Title: 5565869 (Proteasome subunit alpha type) in Aedes aegypti

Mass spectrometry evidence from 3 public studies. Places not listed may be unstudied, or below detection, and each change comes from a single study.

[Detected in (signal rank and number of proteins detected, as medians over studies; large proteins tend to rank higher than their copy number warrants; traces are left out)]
* testis (Aedes aegypti with Wolbachia pipientis); rank 150 of 2400 (1 study)
* embryo (Aedes aegypti with Wolbachia pipientis); rank 240 of 1000 (1 study)
* larva; rank 360 of 860 (1 study)
* Aag-2 cells (Aedes aegypti with Chikungunya virus); rank 540 of 1300 (1 study)
* Aag-2 cells; rank 600 of 1400 (1 study)